# Mus musculus Gng3 (Guanine nucleotide-binding protein G(I)/G(S)/G(O) subunit gamma-3)

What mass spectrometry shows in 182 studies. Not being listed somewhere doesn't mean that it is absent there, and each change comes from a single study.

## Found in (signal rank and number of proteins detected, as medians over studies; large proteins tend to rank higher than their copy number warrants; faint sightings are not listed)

• frontal cortex	rank 220 of 4200 (3 studies, 51 to 2000)
• cerebellum	rank 520 of 6000 (8 studies, middle half 430 to 620)
• olfactory bulb	rank 720 of 5200 (2 studies, 460 to 980)
• striatum	rank 730 of 5200 (8 studies, middle half 590 to 820)
• spinal cord	rank 620 of 3500 (3 studies, 480 to 3300)
• Purkinje cells	rank 560 of 2600 (1 study)
• cortex	rank 600 of 2500 (5 studies, 270 to 1400)
• cerebral cortex	rank 890 of 4800 (14 studies, middle half 590 to 1500)
• forebrain	rank 570 of 1800 (1 study)
• hippocampal neurons	rank 1200 of 8000 (1 study)
• brain	rank 990 of 5000 (37 studies, middle half 650 to 1400)
• caudate putamen	rank 550 of 1500 (1 study)
• hypothalamus	rank 930 of 3900 (9 studies, middle half 580 to 1200)
• prefrontal cortex	rank 1200 of 5600 (4 studies, 1000 to 2000)
• motor cortex	rank 750 of 2100 (1 study)
• hippocampus	rank 1100 of 4200 (38 studies, middle half 630 to 1600)
• ventral mesencephalon	rank 650 of 1500 (1 study)
• ventral tegmental area	rank 980 of 3200 (1 study)
• cortical neurons	rank 1200 of 4900 (5 studies, 660 to 3800)
• nucleus accumbens	rank 780 of 1900 (3 studies, 570 to 2400)
• medial forebrain bundle	rank 700 of 1500 (1 study)
• suprachiasmatic nucleus	rank 710 of 1500 (1 study)
• thalamus	rank 1800 of 8800 (1 study)
• dentate gyrus	rank 1300 of 3800 (2 studies, 810 to 1900)
• hippocampal CA pyramidal cell layer	rank 1300 of 3800 (1 study)
• retina	rank 1600 of 4500 (11 studies, middle half 1200 to 2700)
• corpus callosum	rank 1800 of 5100 (2 studies, 760 to 2900)
• embryonic cerebral cortex	rank 2100 of 6200 (2 studies, 1600 to 2500)
• dorsal root ganglion	rank 2500 of 7900 (3 studies, 2000 to 3300)
• cortico-hippocampal neurons	rank 1900 of 3800 (1 study)
• dentate gyrus granule cell layer	rank 2100 of 3700 (1 study)
• cultured hippocampal neurons	rank 2400 of 4400 (1 study)
• sciatic nerve	rank 3000 of 6700 (4 studies, 1700 to 4900)
• astrocytes	rank 3300 of 6200 (1 study)
• embryo	rank 3500 of 5700 (1 study)
• primary neurons	rank 4600 of 9200 (1 study)
• neuroblastoma tumor	rank 4700 of 8200 (2 studies, 4200 to 5300)
• hippocampal graft (Homo sapiens with Mus musculus)	rank 4700 of 7600 (1 study)

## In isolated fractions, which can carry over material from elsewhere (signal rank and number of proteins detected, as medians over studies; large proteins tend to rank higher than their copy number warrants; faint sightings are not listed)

• inferior colliculus, synaptosome-enriched P2 fraction	rank 190 of 4700 (1 study)
• striatum, synaptic membranes	rank 200 of 2700 (2 studies, 160 to 240)
• cortical neuron neurites, neurites	rank 310 of 4500 (1 study)
• cortical neuron soma, soma	rank 370 of 5800 (1 study)
• brain, synaptoneurosomes	rank 460 of 4300 (1 study)
• striatum, synaptosomes	rank 640 of 7800 (1 study)
• brain, synaptosomes	rank 310 of 1800 (1 study)
• brain, myelin	rank 360 of 1600 (1 study)
• hippocampus, autophagic vesicles	rank 400 of 1800 (1 study)
• hippocampus, synaptosomes	rank 610 of 4000 (4 studies, 530 to 1000)
• prefrontal cortex, synaptic membranes	rank 530 of 3100 (1 study)
• cerebral cortex, synaptosomes	rank 870 of 8100 (1 study)
• cerebellum, synaptic membranes	rank 540 of 3000 (1 study)
• brain, extracellular vesicles	rank 620 of 3700 (1 study)
• synaptosomes	rank 590 of 3000 (1 study)
• frontal cortex, synaptosomes	rank 730 of 2800 (1 study)
• brain, mitochondria	rank 750 of 2700 (2 studies, 660 to 840)
• spinal cord, insoluble fraction	rank 990 of 3800 (1 study)
• embryonic stem cells, nucleus	rank 1600 of 6700 (1 study)
• retina, membranes	rank 1200 of 4200 (1 study)
• cerebral cortex, synaptoneurosomes	rank 2000 of 8600 (1 study)
• cerebral cortex, cytosol	rank 2000 of 8200 (1 study)
• hippocampus, cytosol	rank 2000 of 7800 (1 study)

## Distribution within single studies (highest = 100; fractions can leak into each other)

• telencephalon 100, cerebellum 63, kidney 51, liver 47, down to spleen 25
• brain 100, liver 12, kidney 11
• brain 100
• dorsal root ganglion 100, sciatic nerve 57, dorsal spinal cord 39
• frontal cortex 100, hippocampus 80, tectum 75, striatum 70, down to olfactory bulb 47

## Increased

• 4 weeks vs 1 week of age [brain of C57BL/6J mice]: 2.4-fold (n=9)
• Pex2 knockout vs control [cerebral cortex of 10-day-old mice]: 1.7-fold (n=5)
• oxaliplatin (50 uM, 48 h) vs vehicle [cultured dorsal root ganglion explants of adult wild-type mice]: 1.6-fold (n=4)
• 48 h of epiblast-like cell induction vs untreated [mouse embryonic stem cells (E14TG2a) differentiated towards epiblast-like cells]: quantified only in 48 h (n=4)
• 72 h of epiblast-like cell induction vs untreated [mouse embryonic stem cells (E14TG2a) differentiated towards epiblast-like cells]: quantified only in 72 h (n=4)
• serum/LIF steady state vs 2iL ground state [mouse E14Tg2a embryonic stem cells]: quantified only in SL steady state (n=3)
• epiblast-like stem cells (72 h) vs 2iL ground state [mouse E14Tg2a embryonic stem cells]: quantified only in EpiLSC (n=3)
• 2iL to serum/LIF for 3 days vs 2iL [mouse E14Tg2a embryonic stem cells]: quantified only in SL day 3 (n=3)
• 2iL to serum/LIF for 7 days vs 2iL [mouse E14Tg2a embryonic stem cells]: quantified only in SL day 7 (n=3)
• postnatal day 5 vs day 2 [oocytes isolated from mouse ovaries]: quantified only in P5 (n=6)

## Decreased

• 2i + LIF medium vs serum + LIF medium [46C mouse embryonic stem cells]: 1.6-fold (n=2)
• 96 h vs 0 h [mouse embryonic stem cell-derived gastruloids]: quantified only in 0 h (n=3)
• 120 h vs 0 h [mouse embryonic stem cell-derived gastruloids]: quantified only in 0 h (n=3)
• Mfn2 knockout vs control, at 8 weeks [YFP-high sorted Purkinje neurons of mice]: 1.7-fold (n=3)

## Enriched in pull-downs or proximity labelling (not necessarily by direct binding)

• anti-Gαo immunoprecipitate (GDP-treated lysate) vs control IgG immunoprecipitate [immunoprecipitates from adult mouse brain lysates]: 12-fold (n=3)
• APEX2 labeling vs APEX2-negative control [streptavidin pull-downs from striatum of adult mice with APEX2 expressed in dopaminergic neurons]: 5.7-fold (n=4)

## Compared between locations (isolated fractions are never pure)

• brain capillary fraction vs whole brain lysate [Mus musculus]: 3.4-fold lower (n=4)
• isolated brain endothelial cells vs full brain tissue [Mus musculus]: 31-fold lower (n=4)
• cerebellum vs hippocampus, males [Mus musculus synaptic membranes]: 2.6-fold higher (n=4)
• dentate gyrus granule cells vs CA pyramidal cells [Mus musculus]: 2.2-fold lower (n=2)
• dorsal spinal cord vs dorsal root ganglia [Mus musculus]: 2.4-fold lower (n=6)
• hippocampus vs cerebral cortex [Mus musculus]: 1.6-fold lower (n=16)
• kidney vs brain [Mus musculus]: 8.9-fold lower (n=2)
• liver vs brain [Mus musculus]: 8.3-fold lower (n=2)

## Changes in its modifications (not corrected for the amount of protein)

• T5 phosphorylation (P63216): pilocarpine-induced status epilepticus vs mock treatment, both 24 h after, diazepam given to both [hippocampus of adult male C57BL/6N mice]: 1.4-fold lower (n=4)